bglA – 6-phospho-beta-glucosidase BglA, Escherichia coli [Q46829]

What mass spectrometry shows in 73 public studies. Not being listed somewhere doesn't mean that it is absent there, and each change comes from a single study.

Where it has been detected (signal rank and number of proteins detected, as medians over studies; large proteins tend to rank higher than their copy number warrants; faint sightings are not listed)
* cultured cells (Escherichia coli with Escherichia virus T7): #440 of 2700 (1 study)
* cultured cells: #510 of 1600 (65 studies, middle half 370 to 620)
* biofilm: #590 of 2100 (2 studies, 540 to 650)
* adhered cells: #460 of 1000 (1 study)
* cultured cells (Escherichia coli with Escherichia phage hildybeyeler): #700 of 2400 (1 study)
* cultured cells (Escherichia coli with Piromyces finnis): #590 of 1600 (1 study)
* cultured cells (Escherichia coli with Eggerthella lenta): #580 of 1300 (1 study)
* SNU-C5 cells (Homo sapiens with Escherichia coli): #5200 of 9100 (1 study)

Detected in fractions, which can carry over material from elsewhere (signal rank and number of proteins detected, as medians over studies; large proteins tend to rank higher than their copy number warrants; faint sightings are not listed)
* cultured cells, soluble fraction: #320 of 2100 (1 study)

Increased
* EPEC-1 TirAA infection (2 h) vs uninfected — human SNU-C5 colorectal cancer cells — 31-fold (n=2)

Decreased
* periplasmic hGH production (DsbA signal peptide) vs empty vector — Escherichia coli W3110 Δrha cells carrying a rhamnose-inducible expression vector, grown in LB — 1.8-fold (n=3)
* periplasmic hGH production (OmpA signal peptide) vs empty vector — Escherichia coli W3110 Δrha cells carrying a rhamnose-inducible expression vector, grown in LB — 2-fold (n=3)
* aerobic vs anaerobic growth, wild type — uropathogenic Escherichia coli CFT073 cells grown in MOPS glucose minimal medium — 1.5-fold (n=3)
* miaA deletion vs wild type — extraintestinal pathogenic Escherichia coli strain UTI89 grown in LB to mid-log phase — 2-fold (n=3)

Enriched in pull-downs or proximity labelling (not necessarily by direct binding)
* phosphohistidine analog probe pull-down vs methyl control probe pull-down — photoaffinity probe streptavidin pull-downs from Escherichia coli K-12 lysate — 2.1-fold (n=3)

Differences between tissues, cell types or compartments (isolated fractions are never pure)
* outer membrane vesicles vs parent whole bacteria — Escherichia coli cultured cells — 170-fold lower (n=3)